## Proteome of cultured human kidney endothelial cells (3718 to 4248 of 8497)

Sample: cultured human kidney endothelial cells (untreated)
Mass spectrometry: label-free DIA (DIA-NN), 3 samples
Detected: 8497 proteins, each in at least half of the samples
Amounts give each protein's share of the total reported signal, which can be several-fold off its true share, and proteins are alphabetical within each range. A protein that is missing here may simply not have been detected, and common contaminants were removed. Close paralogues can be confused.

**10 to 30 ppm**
AAGAB – Alpha- and gamma-adaptin-binding protein p34
AATF – Protein AATF
ABCC4 – ATP-binding cassette sub-family C member 4
ABCG2 – Broad substrate specificity ATP-binding cassette transporter ABCG2
ABRAXAS2 – BRISC complex subunit Abraxas 2
ABT1 – Activator of basal transcription 1
ACAD8 – Isobutyryl-CoA dehydrogenase, mitochondrial
ACAP2 – Arf-GAP with coiled-coil, ANK repeat and PH domain-containing protein 2
ACBD6 – Acyl-CoA-binding domain-containing protein 6
ACOX3 – Peroxisomal acyl-coenzyme A oxidase 3
ACSF2 – Medium-chain acyl-CoA ligase ACSF2, mitochondrial
ACSS2 – Acetyl-coenzyme A synthetase, cytoplasmic
ACY1 – Aminoacylase-1
ADGRF5 – Adhesion G protein-coupled receptor F5
ADGRL2 – Adhesion G protein-coupled receptor L2
ADISSP – Adipose-secreted signaling protein
AFAP1L1 – Actin filament-associated protein 1-like 1
AFG2A – ATPase family gene 2 protein homolog A
AGO1 – Protein argonaute-1
AGPAT3 – 1-acyl-sn-glycerol-3-phosphate acyltransferase gamma
AK9 – Adenylate kinase 9
AKAP8 – A-kinase anchor protein 8
AMFR – E3 ubiquitin-protein ligase AMFR
ANAPC7 – Anaphase-promoting complex subunit 7
ANGPT2 – Angiopoietin-2
ANKS1A – Ankyrin repeat and SAM domain-containing protein 1A
ANKZF1 – tRNA endonuclease ANKZF1
APOBEC3C – DNA dC->dU-editing enzyme APOBEC-3C
APOL3 – Apolipoprotein L3
ARB2A – Cotranscriptional regulator ARB2A
ARHGAP31 – Rho GTPase-activating protein 31
ARHGAP35 – Rho GTPase-activating protein 35
ARHGEF18 – Rho guanine nucleotide exchange factor 18
ARID1A – AT-rich interactive domain-containing protein 1A
ARL2BP – ADP-ribosylation factor-like protein 2-binding protein
ARMC1 – Armadillo repeat-containing protein 1
ARMC6 – Armadillo repeat-containing protein 6
ARMC8 – Armadillo repeat-containing protein 8
ARMCX1 – Armadillo repeat-containing X-linked protein 1
ARR3 – Arrestin-C
ARVCF – Splicing regulator ARVCF
ASH2L – Set1/Ash2 histone methyltransferase complex subunit ASH2
ASRGL1 – Isoaspartyl peptidase/L-asparaginase
ATG13 – Autophagy-related protein 13
ATL2 – Atlastin-2
ATP9A – Probable phospholipid-transporting ATPase IIA
B4GALT7 – Beta-1,4-galactosyltransferase 7
BACC1 – BPTF-associated chromatin complex component 1
BAZ1A – Bromodomain adjacent to zinc finger domain protein 1A
BCKDHA – 2-oxoisovalerate dehydrogenase subunit alpha, mitochondrial
BCL7C – B-cell CLL/lymphoma 7 protein family member C
BCS1L – Mitochondrial chaperone BCS1
BET1 – BET1 homolog
BIRC6 – Dual E2 ubiquitin-conjugating enzyme/E3 ubiquitin-protein ligase BIRC6
BLOC1S4 – Biogenesis of lysosome-related organelles complex 1 subunit 4
BMP2K – BMP-2-inducible protein kinase
BNIP1 – Vesicle transport protein SEC20
BNIP2 – BCL2/adenovirus E1B 19 kDa protein-interacting protein 2
BOD1 – Biorientation of chromosomes in cell division protein 1
BORCS5 – BLOC-1-related complex subunit 5
BORCS6 – BLOC-1-related complex subunit 6
BRI3 – Membrane protein BRI3
BST2 – Bone marrow stromal antigen 2
C15orf40 – UPF0235 protein C15orf40
C1orf52 – UPF0690 protein C1orf52
C6orf120 – UPF0669 protein C6orf120
CAMK1 – Calcium/calmodulin-dependent protein kinase type 1
CAMSAP2 – Calmodulin-regulated spectrin-associated protein 2
CAND2 – Cullin-associated NEDD8-dissociated protein 2
CAPN15 – Calpain-15
CARD16 – Caspase recruitment domain-containing protein 16
CC2D1A – Coiled-coil and C2 domain-containing protein 1A
CD40 – Tumor necrosis factor receptor superfamily member 5
CD46 – Membrane cofactor protein
CD82 – CD82 antigen
CD99L2 – CD99 antigen-like protein 2
CDC23 – Cell division cycle protein 23 homolog
CDC42BPA – Serine/threonine-protein kinase MRCK alpha
CDH2 – Cadherin-2
CDK7 – Cyclin-dependent kinase 7
CENPV – Centromere protein V
CGGBP1 – CGG triplet repeat-binding protein 1
CHAMP1 – Chromosome alignment-maintaining phosphoprotein 1
CHCHD1 – Small ribosomal subunit protein mS37
CHCHD4 – Mitochondrial intermembrane space import and assembly protein 40
CHD1L – Chromodomain-helicase-DNA-binding protein 1-like
CHD3 – Chromodomain-helicase-DNA-binding protein 3
CHPF2 – Chondroitin sulfate glucuronyltransferase
CIAO2A – Cytosolic iron-sulfur assembly component 2A
CLCN7 – H(+)/Cl(-) exchange transporter 7
CMTM3 – CKLF-like MARVEL transmembrane domain-containing protein 3
CNOT10 – CCR4-NOT transcription complex subunit 10
CNOT11 – CCR4-NOT transcription complex subunit 11
COA7 – Cytochrome c oxidase assembly factor 7
COL13A1 – Collagen alpha-1(XIII) chain
COLEC12 – Collectin-12
COMMD6 – COMM domain-containing protein 6
COMMD7 – COMM domain-containing protein 7
COQ9 – Ubiquinone biosynthesis protein COQ9, mitochondrial
CORO2B – Coronin-2B
CPSF4 – Cleavage and polyadenylation specificity factor subunit 4
CRBN – Protein cereblon
CREB1 – Cyclic AMP-responsive element-binding protein 1
CRELD1 – Protein disulfide isomerase CRELD1
CRIM1 – Cysteine-rich motor neuron 1 protein
CRTC1 – CREB-regulated transcription coactivator 1
CRYGC – Gamma-crystallin C
CSNK1D/CSNK1E – Casein kinase I isoform delta
CSNK1E – Casein kinase I isoform epsilon
CTDP1 – RNA polymerase II subunit A C-terminal domain phosphatase
CTR9 – RNA polymerase-associated protein CTR9 homolog
CTSO – Cathepsin O
CYP27A1 – Sterol 26-hydroxylase, mitochondrial
DCAF13 – DDB1- and CUL4-associated factor 13
DCBLD1 – Discoidin, CUB and LCCL domain-containing protein 1
DCBLD2 – Discoidin, CUB and LCCL domain-containing protein 2
DCUN1D1 – DCN1-like protein 1
DCUN1D5 – DCN1-like protein 5
DDX50 – ATP-dependent RNA helicase DDX50
DDX52 – Probable ATP-dependent RNA helicase DDX52
DENND4C – DENN domain-containing protein 4C
DHFR – Dihydrofolate reductase
DHODH – Dihydroorotate dehydrogenase (quinone), mitochondrial
DHX36 – ATP-dependent DNA/RNA helicase DHX36
DHX38 – Pre-mRNA-splicing factor ATP-dependent RNA helicase PRP16
DIDO1 – Death-inducer obliterator 1
DIPK1B – Divergent protein kinase domain 1B
DNMT1 – DNA (cytosine-5)-methyltransferase 1
DNTTIP2 – Deoxynucleotidyltransferase terminal-interacting protein 2
DPCD – Protein DPCD
DPF2 – Zinc finger protein ubi-d4
DUS3L – tRNA-dihydrouridine(47) synthase [NAD(P)(+)]-like
ECSCR – Endothelial cell-specific chemotaxis regulator
EEFSEC – Selenocysteine-specific elongation factor
EHD3 – EH domain-containing protein 3
EIF4EBP1 – Eukaryotic translation initiation factor 4E-binding protein 1
ELAPOR2 – Endosome/lysosome-associated apoptosis and autophagy regulator family member 2
ELOVL5 – Very long chain fatty acid elongase 5
EML1 – Echinoderm microtubule-associated protein-like 1
EPB41 – Protein 4.1
EPHB2 – Ephrin type-B receptor 2
ERCC4 – DNA repair endonuclease XPF
ERGIC2 – Endoplasmic reticulum-Golgi intermediate compartment protein 2
EXOG – Nuclease EXOG, mitochondrial
EXOSC7 – Exosome complex component RRP42
EXOSC9 – Exosome complex component RRP45
FADS1 – Acyl-CoA (8-3)-desaturase
FAM114A2 – Protein FAM114A2
FAM118B – Protein FAM118B
FAM43A – Protein FAM43A
FAR1 – Fatty acyl-CoA reductase 1
FAR2 – Fatty acyl-CoA reductase 2
FARS2 – Phenylalanine--tRNA ligase, mitochondrial
FBXL18 – F-box/LRR-repeat protein 18
FBXL8 – F-box/LRR-repeat protein 8
FBXO22 – F-box only protein 22
FDX1 – Adrenodoxin, mitochondrial
FER – Tyrosine-protein kinase Fer
FKBP1B – Peptidyl-prolyl cis-trans isomerase FKBP1B
FLYWCH2 – FLYWCH family member 2
FMC1 – Protein FMC1 homolog
FMR1 – Fragile X messenger ribonucleoprotein 1
FN3K – Fructosamine-3-kinase
FOXO1 – Forkhead box protein O1
FPGS – Folylpolyglutamate synthase, mitochondrial
FRG1 – Protein FRG1
FRMD5 – FERM domain-containing protein 5
FUT11 – GDP-fucose protein O-fucosyltransferase 4
FUT8 – Alpha-(1,6)-fucosyltransferase
FYN – Tyrosine-protein kinase Fyn
GABPA – GA-binding protein alpha chain
GALK2 – N-acetylgalactosamine kinase
GCC1 – GRIP and coiled-coil domain-containing protein 1
GCLC – Glutamate--cysteine ligase catalytic subunit
GDPD5 – Glycerophosphodiester phosphodiesterase domain-containing protein 5
GET1 – Guided entry of tail-anchored proteins factor 1
GGA1 – ADP-ribosylation factor-binding protein GGA1
GGPS1 – Geranylgeranyl pyrophosphate synthase
GIT2 – ARF GTPase-activating protein GIT2
GMFG – Glia maturation factor gamma
GNAI1 – Guanine nucleotide-binding protein G(i) subunit alpha-1
GNL3L – Guanine nucleotide-binding protein-like 3-like protein
GOLGA1 – Golgin subfamily A member 1
GOLM1 – Golgi membrane protein 1
GOLM2 – Protein GOLM2
GOLPH3 – Golgi phosphoprotein 3
GON7 – EKC/KEOPS complex subunit GON7
GOPC – Golgi-associated PDZ and coiled-coil motif-containing protein
GPHN – Gephyrin
GPKOW – G-patch domain and KOW motifs-containing protein
GPN1 – GPN-loop GTPase 1
GPR107 – Protein GPR107
GRK5 – G protein-coupled receptor kinase 5
GSK3A – Glycogen synthase kinase-3 alpha
GTF2A1 – Transcription initiation factor IIA subunit 1
GTF2E2 – Transcription initiation factor IIE subunit beta
GTF3C1 – General transcription factor 3C polypeptide 1
GTF3C4 – General transcription factor 3C polypeptide 4
GTPBP10 – GTP-binding protein 10
HACL1 – 2-hydroxyacyl-CoA lyase 1
HAX1 – HCLS1-associated protein X-1
HBS1L – HBS1-like protein
HDHD2 – Haloacid dehalogenase-like hydrolase domain-containing protein 2
HEATR3 – HEAT repeat-containing protein 3
HECW2 – E3 ubiquitin-protein ligase HECW2
HEG1 – Protein HEG homolog 1
HID1 – Protein HID1
HMBS – Porphobilinogen deaminase
HMGCS1 – Hydroxymethylglutaryl-CoA synthase, cytoplasmic
HSD17B11 – Estradiol 17-beta-dehydrogenase 11
HSPBP1 – Hsp70-binding protein 1
HTT – Huntingtin
IFI35 – Interferon-induced 35 kDa protein
INPP5F – Phosphatidylinositide phosphatase SAC2
INPP5K – Inositol polyphosphate 5-phosphatase K
INTS11 – Integrator complex subunit 11
INTS13 – Integrator complex subunit 13
INTS3 – Integrator complex subunit 3
INTS4 – Integrator complex subunit 4
IPO11 – Importin-11
IREB2 – Iron-responsive element-binding protein 2
ITSN2 – Intersectin-2
JAGN1 – Protein jagunal homolog 1
KCTD16 – BTB/POZ domain-containing protein KCTD16
KDM1A – Lysine-specific histone demethylase 1A
KIAA1143 – Uncharacterized protein KIAA1143
KLC2 – Kinesin light chain 2
KLHL9/KLHL13 – Kelch-like protein 9
KRAS – GTPase KRas
KRT19 – Keratin, type I cytoskeletal 19
KSR1 – Kinase suppressor of Ras 1
LDAF1 – Lipid droplet assembly factor 1
LEMD3 – Inner nuclear membrane protein Man1
LIMCH1 – LIM and calponin homology domains-containing protein 1
LMO7 – LIM domain only protein 7
LOX – Protein-lysine 6-oxidase
LRP10 – Low-density lipoprotein receptor-related protein 10
LRSAM1 – E3 ubiquitin-protein ligase LRSAM1
LSM14B – Protein LSM14 homolog B
LSM2 – U6 snRNA-associated Sm-like protein LSm2
LTBP2 – Latent-transforming growth factor beta-binding protein 2
LTN1 – E3 ubiquitin-protein ligase listerin
MAD1L1 – Mitotic spindle assembly checkpoint protein MAD1
MAGED1 – Melanoma-associated antigen D1
MAIP1 – m-AAA protease-interacting protein 1, mitochondrial
MAP2K6 – Dual specificity mitogen-activated protein kinase kinase 6
MAP3K3 – Mitogen-activated protein kinase kinase kinase 3
MAP4K2 – Mitogen-activated protein kinase kinase kinase kinase 2
MAPK8 – Mitogen-activated protein kinase 8
MAPRE3 – Microtubule-associated protein RP/EB family member 3
MARK2 – Serine/threonine-protein kinase MARK2
MATN2 – Matrilin-2
MBD3 – Methyl-CpG-binding domain protein 3
MDN1 – Midasin
MEAF6 – Chromatin modification-related protein MEAF6
MEF2D – Myocyte-specific enhancer factor 2D
METTL13 – eEF1A lysine and N-terminal methyltransferase
Mgu – Uroporphyrinogen-III synthase
MICALL1 – MICAL-like protein 1
MIPEP – Mitochondrial intermediate peptidase
MKI67 – Proliferation marker protein Ki-67
MLLT11 – Protein AF1q
MRC2 – C-type mannose receptor 2
MRGBP – MRG/MORF4L-binding protein
MRPL20 – Large ribosomal subunit protein bL20m
MRPL30 – Large ribosomal subunit protein uL30m
MRPL35 – Large ribosomal subunit protein bL35m
MRPS26 – Small ribosomal subunit protein mS26
MRPS31 – Small ribosomal subunit protein mS31
MSH3 – DNA mismatch repair protein Msh3
MSI2 – RNA-binding protein Musashi homolog 2
MSTO1 – Protein misato homolog 1
MTARC2 – Mitochondrial amidoxime reducing component 2
MTMR9 – Myotubularin-related protein 9
MVD – Diphosphomevalonate decarboxylase
N4BP3 – NEDD4-binding protein 3
NAA20 – N-alpha-acetyltransferase 20
NAA35 – N-alpha-acetyltransferase 35, NatC auxiliary subunit
NAGPA – N-acetylglucosamine-1-phosphodiester alpha-N-acetylglucosaminidase
NAP1L5 – Nucleosome assembly protein 1-like 5
NARF – Nuclear prelamin A recognition factor
NAV1 – Neuron navigator 1
NCBP3 – Nuclear cap-binding protein subunit 3
NCK2 – Cytoplasmic protein NCK2
NCOA7 – Nuclear receptor coactivator 7
NDC1 – Nucleoporin NDC1
NDUFAF3 – NADH dehydrogenase [ubiquinone] 1 alpha subcomplex assembly factor 3
NDUFAF7 – Protein arginine methyltransferase NDUFAF7, mitochondrial
NECTIN1 – Nectin-1
NEDD4L – E3 ubiquitin-protein ligase NEDD4-like
NEK7 – Serine/threonine-protein kinase Nek7
NF2 – Merlin
NFAT5 – Nuclear factor of activated T-cells 5
NFIC – Nuclear factor 1 C-type
NFKBIA – NF-kappa-B inhibitor alpha
NFKBIE – NF-kappa-B inhibitor epsilon
NFYB – Nuclear transcription factor Y subunit beta
NME7 – Nucleoside diphosphate kinase homolog 7
NMI – N-myc-interactor
NOL11 – Nucleolar protein 11
NOP14 – Nucleolar protein 14
NPM3 – Nucleoplasmin-3
NR2F2 – COUP transcription factor 2
NRBP2 – Nuclear receptor-binding protein 2
NRM – Nurim
NT5C – 5'(3')-deoxyribonucleotidase, cytosolic type
NTAN1 – Protein N-terminal asparagine amidohydrolase
NTN4 – Netrin-4
NUP37 – Nucleoporin Nup37
OPTN – Optineurin
OS9 – Protein OS-9
OTUD6B – Deubiquitinase OTUD6B
P4HA3 – Prolyl 4-hydroxylase subunit alpha-3
PACS2 – Phosphofurin acidic cluster sorting protein 2
PARP12 – Protein mono-ADP-ribosyltransferase PARP12
PBK – Lymphokine-activated killer T-cell-originated protein kinase
PCM1 – Pericentriolar material 1 protein
PCNT – Pericentrin
PDCL – Phosducin-like protein
PDP1 – [Pyruvate dehydrogenase [acetyl-transferring]]-phosphatase 1, mitochondrial
PELO – Protein pelota homolog
PHAF1 – Phagosome assembly factor 1
PHC2 – Polyhomeotic-like protein 2
PHF6 – PHD finger protein 6
PHYKPL – 5-phosphohydroxy-L-lysine phospho-lyase
PIGK – GPI-anchor transamidase
PIK3R4 – Phosphoinositide 3-kinase regulatory subunit 4
PIP4K2B – Phosphatidylinositol 5-phosphate 4-kinase type-2 beta
PLCD3 – 1-phosphatidylinositol 4,5-bisphosphate phosphodiesterase delta-3
PLEKHG1 – Pleckstrin homology domain-containing family G member 1
PLXNB2 – Plexin-B2
PNO1 – RNA-binding protein PNO1
POLD1 – DNA polymerase delta catalytic subunit
POLD2 – DNA polymerase delta subunit 2
POLR2H – DNA-directed RNA polymerases I, II, and III subunit RPABC3
POM121C/POM121 – Nuclear envelope pore membrane protein POM 121C
PPAT – Amidophosphoribosyltransferase
PPFIA1 – Liprin-alpha-1
PPHLN1 – Periphilin-1
PPIL3 – Peptidyl-prolyl cis-trans isomerase-like 3
PPIL4 – Peptidyl-prolyl cis-trans isomerase-like 4
PPIP5K2 – Inositol hexakisphosphate and diphosphoinositol-pentakisphosphate kinase 2
PPL – Periplakin
PPM1B – Protein phosphatase 1B
PPP1R11 – E3 ubiquitin-protein ligase PPP1R11
PPP1R13B – Apoptosis-stimulating of p53 protein 1
PPP1R2 – Protein phosphatase inhibitor 2
PPP1R21 – Protein phosphatase 1 regulatory subunit 21
PPP1R9B – Neurabin-2
PPP2R5A – Serine/threonine-protein phosphatase 2A 56 kDa regulatory subunit alpha isoform
PPP2R5C – Serine/threonine-protein phosphatase 2A 56 kDa regulatory subunit gamma isoform
PPP4R2 – Serine/threonine-protein phosphatase 4 regulatory subunit 2
PPP6R2 – Serine/threonine-protein phosphatase 6 regulatory subunit 2
PREB – Guanine nucleotide-exchange factor SEC12
PRKACB – cAMP-dependent protein kinase catalytic subunit beta
PRKAG1 – 5'-AMP-activated protein kinase subunit gamma-1
PRNP – Major prion protein
PRPF38B – Pre-mRNA-splicing factor 38B
PRPS1 – Ribose-phosphate pyrophosphokinase 1
PRRC2A – Protein PRRC2A
PRXL2B – Prostamide/prostaglandin F synthase
PSMB9 – Proteasome subunit beta type-9
PSTPIP2 – Proline-serine-threonine phosphatase-interacting protein 2
PTP4A1 – Protein tyrosine phosphatase type IVA 1
PTPN9 – Tyrosine-protein phosphatase non-receptor type 9
PTPRF – Receptor-type tyrosine-protein phosphatase F
PUS1 – Pseudouridylate synthase 1 homolog
PXMP2 – Peroxisomal membrane protein 2
PYCR3 – Pyrroline-5-carboxylate reductase 3
PYGM – Glycogen phosphorylase, muscle form
QPCTL – Glutaminyl-peptide cyclotransferase-like protein
QRICH1 – Transcriptional regulator QRICH1
QSOX1 – Sulfhydryl oxidase 1
QTRT2 – Queuine tRNA-ribosyltransferase accessory subunit 2
RAB12 – Ras-related protein Rab-12
RABEP2 – Rab GTPase-binding effector protein 2
RAD17 – Cell cycle checkpoint protein RAD17
RAPGEF1 – Rap guanine nucleotide exchange factor 1
RASA3 – Ras GTPase-activating protein 3
RB1 – Retinoblastoma-associated protein
RBM12B – RNA-binding protein 12B
RBM27 – RNA-binding protein 27
RBM34 – RNA-binding protein 34
RBM5 – RNA-binding protein 5
RDH14 – Retinol dehydrogenase 14
RETREG2 – Reticulophagy regulator 2
RFC4 – Replication factor C subunit 4
RICTOR – Rapamycin-insensitive companion of mTOR
RILPL1 – RILP-like protein 1
RING1 – E3 ubiquitin-protein ligase RING1
RIPK1 – Receptor-interacting serine/threonine-protein kinase 1
RIPK2 – Receptor-interacting serine/threonine-protein kinase 2
RIT1 – GTP-binding protein Rit1
RNASEH2C – Ribonuclease H2 subunit C
RNF14 – E3 ubiquitin-protein ligase RNF14
RNF168 – E3 ubiquitin-protein ligase RNF168
RNF2 – E3 ubiquitin-protein ligase RING2
RNF214 – RING finger protein 214
ROBO4 – Roundabout homolog 4
RPL22L1 – Ribosomal protein eL22-like
RPP38 – Ribonuclease P protein subunit p38
RPP40 – Ribonuclease P protein subunit p40
RPRD1A – Regulation of nuclear pre-mRNA domain-containing protein 1A
RPTOR – Regulatory-associated protein of mTOR
RTF2 – Replication termination factor 2
RTL8C/RTL8A – Retrotransposon Gag-like protein 8C
RWDD4 – RWD domain-containing protein 4
SCAF4 – SR-related and CTD-associated factor 4
SCAF8 – SR-related and CTD-associated factor 8
SCARB1 – Scavenger receptor class B member 1
SCARF1 – Scavenger receptor class F member 1
SCO2 – Protein SCO2 homolog, mitochondrial
SCOC – Short coiled-coil protein
SDHD – Succinate dehydrogenase [ubiquinone] cytochrome b small subunit, mitochondrial
SDSL – Serine dehydratase-like
SEC22A – Vesicle-trafficking protein SEC22a
SELENBP1 – Methanethiol oxidase
SELENOO – Protein adenylyltransferase SelO, mitochondrial
SELENOS – Selenoprotein S
SELENOT – Thioredoxin reductase-like selenoprotein T
SERINC1 – Serine incorporator 1
SH2D3C – SH2 domain-containing protein 3C
SHMT1 – Serine hydroxymethyltransferase, cytosolic
SHPK – Sedoheptulokinase
SHTN1 – Shootin-1
SIK3 – Serine/threonine-protein kinase SIK3
SIPA1L3 – Signal-induced proliferation-associated 1-like protein 3
SIRT2 – NAD-dependent protein deacetylase sirtuin-2
SLC11A2 – Natural resistance-associated macrophage protein 2
SLC38A10 – Solute carrier family 38 member 10
SLC38A7 – Sodium-coupled neutral amino acid transporter 7
SLC4A1AP – Kanadaptin
SLC7A1 – High affinity cationic amino acid transporter 1
SLC9A1 – Sodium/hydrogen exchanger 1
SLFN11 – Schlafen family member 11
SMAD3 – Mothers against decapentaplegic homolog 3
SMAD4 – Mothers against decapentaplegic homolog 4
SMCHD1 – Structural maintenance of chromosomes flexible hinge domain-containing protein 1
SMG1 – Serine/threonine-protein kinase SMG1
SMG8 – Nonsense-mediated mRNA decay factor SMG8
SMG9 – Nonsense-mediated mRNA decay factor SMG9
SMYD5 – Protein-lysine N-trimethyltransferase SMYD5
SNX8 – Sorting nexin-8
SPATS2L – SPATS2-like protein
ST6GALNAC3 – Alpha-N-acetylgalactosaminide alpha-2,6-sialyltransferase 3
STAG2 – Cohesin subunit SA-2
STAT2 – Signal transducer and activator of transcription 2
STAT5B – Signal transducer and activator of transcription 5B
STC1 – Stanniocalcin-1
STK11IP – Serine/threonine-protein kinase 11-interacting protein
STK25 – Serine/threonine-protein kinase 25
STK39 – STE20/SPS1-related proline-alanine-rich protein kinase
STRN3 – Striatin-3
STX6 – Syntaxin-6
SUMO2 – Small ubiquitin-related modifier 2
SUN1 – SUN domain-containing protein 1
SUPT5H – Transcription elongation factor SPT5
SURF6 – Surfeit locus protein 6
SVIP – Small VCP/p97-interacting protein
TACO1 – Translational activator of cytochrome c oxidase 1
TATDN1 – Deoxyribonuclease TATDN1
TBC1D10B – TBC1 domain family member 10B
TBC1D24 – TBC1 domain family member 24
TBC1D5 – TBC1 domain family member 5
TBCC – Tubulin-specific chaperone C
TBL1XR1 – F-box-like/WD repeat-containing protein TBL1XR1
TCEAL3 – Transcription elongation factor A protein-like 3
TCP11L1 – T-complex protein 11-like protein 1
TECPR1 – Tectonin beta-propeller repeat-containing protein 1
TFB1M – Dimethyladenosine transferase 1, mitochondrial
TFE3 – Transcription factor E3
TGFB1I1 – Transforming growth factor beta-1-induced transcript 1 protein
TGFBI – Transforming growth factor-beta-induced protein ig-h3
THOC5 – THO complex subunit 5
TLE5 – TLE family member 5
TMCC3 – Transmembrane and coiled-coil domain protein 3
TMEM65 – Transmembrane protein 65
TMT1A – Thiol S-methyltransferase TMT1A
TNFAIP8L3 – Tumor necrosis factor alpha-induced protein 8-like protein 3
TNFSF4 – Tumor necrosis factor ligand superfamily member 4
TNS3 – Tensin-3
TOR1AIP2 – Torsin-1A-interacting protein 2
TOR1B – Torsin-1B
TOX4 – TOX high mobility group box family member 4
TPRG1L – Tumor protein p63-regulated gene 1-like protein
TRAPPC8 – Trafficking protein particle complex subunit 8
TRIAP1 – TP53-regulated inhibitor of apoptosis 1
TRIM26 – Tripartite motif-containing protein 26
TRIM33 – E3 ubiquitin-protein ligase TRIM33
TRIM4 – E3 ubiquitin-protein ligase TRIM4
TRIM47 – E3 ubiquitin-protein ligase TRIM47
TRMT5 – tRNA (guanine(37)-N(1))-methyltransferase
TSPAN3 – Tetraspanin-3
TTC28 – Tetratricopeptide repeat protein 28
TUBGCP4 – Gamma-tubulin complex component 4
TUSC2 – Tumor suppressor candidate 2
UBA5 – Ubiquitin-like modifier-activating enzyme 5
UBE2B – Ubiquitin-conjugating enzyme E2 B
UBE3A – Ubiquitin-protein ligase E3A
UBXN6 – UBX domain-containing protein 6
UEVLD – Ubiquitin-conjugating enzyme E2 variant 3
UQCR10 – Cytochrome b-c1 complex subunit 9
USP24 – Ubiquitin carboxyl-terminal hydrolase 24
USP48 – Ubiquitin carboxyl-terminal hydrolase 48
UTP18 – U3 small nucleolar RNA-associated protein 18 homolog
UVRAG – UV radiation resistance-associated gene protein
VCPIP1 – Deubiquitinating protein VCPIP1
VIPAS39 – Spermatogenesis-defective protein 39 homolog
VMA12 – Vacuolar ATPase assembly protein VMA12
VPS33B – Vacuolar protein sorting-associated protein 33B
VPS39 – Vam6/Vps39-like protein
VPS45 – Vacuolar protein sorting-associated protein 45
VPS8 – Vacuolar protein sorting-associated protein 8 homolog
VTI1A – Vesicle transport through interaction with t-SNAREs homolog 1A
WASHC2A/WASHC2C – WASH complex subunit 2A
WDR48 – WD repeat-containing protein 48
WDR6 – tRNA (34-2'-O)-methyltransferase regulator WDR6
WDR70 – WD repeat-containing protein 70
WDR75 – WD repeat-containing protein 75
XPO4 – Exportin-4
XRCC4 – DNA repair protein XRCC4
YEATS2 – YEATS domain-containing protein 2
YTHDF1 – YTH domain-containing family protein 1
YY1 – Transcriptional repressor protein YY1
YY2/YY1 – Transcription factor YY2
ZC3H7B – Zinc finger CCCH domain-containing protein 7B
ZFAND1 – AN1-type zinc finger protein 1
ZFYVE19 – Abscission/NoCut checkpoint regulator
ZNF346 – Zinc finger protein 346
ZNF579 – Zinc finger protein 579
ZNF622 – Cytoplasmic 60S subunit biogenesis factor ZNF622